## Danio rerio samd4a Protein Smaug homolog 1

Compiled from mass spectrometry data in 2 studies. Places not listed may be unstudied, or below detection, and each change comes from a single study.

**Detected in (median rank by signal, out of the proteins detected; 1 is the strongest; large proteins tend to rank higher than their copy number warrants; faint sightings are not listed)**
PAC2 cells	no. 2300 of 6400 (1 study)
embryo	no. 5100 of 7700 (1 study)

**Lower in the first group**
day 14 (stationary phase) vs day 8 (exponential phase), in zebrafish PAC2 embryonic cell line cultured cells: 1.9× (n=4)
day 28 (late stationary phase) vs day 4 (early exponential phase), in zebrafish PAC2 embryonic cell line cultured cells: 1.7× (n=3)
day 18 (early stationary phase) vs day 7 (mid-exponential phase), in zebrafish PAC2 embryonic cell line cultured cells: 1.5× (n=3)